ube2d3 (Ubiquitin-conjugating enzyme E2D 3) in Danio rerio

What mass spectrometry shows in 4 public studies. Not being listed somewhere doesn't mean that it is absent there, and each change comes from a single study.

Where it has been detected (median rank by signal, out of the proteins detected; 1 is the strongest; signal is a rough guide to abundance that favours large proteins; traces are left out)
* larval trunk; no. 1000 of 5700 (1 study)
* testis; no. 600 of 1100 (1 study)
* eye; no. 1900 of 2700 (1 study)
* ventricle; no. 2500 of 5000 (1 study)
* atrium; no. 3000 of 5300 (1 study)